**Danio rerio gmpr, GMP reductase**

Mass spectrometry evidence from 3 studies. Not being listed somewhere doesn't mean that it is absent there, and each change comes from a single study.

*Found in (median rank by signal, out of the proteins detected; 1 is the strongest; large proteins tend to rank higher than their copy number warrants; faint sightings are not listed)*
- ventricle | #460 of 5000 (1 study)
- atrium | #600 of 5300 (1 study)
- heart | #460 of 1200 (1 study)
- larval trunk | #1100 of 5700 (1 study)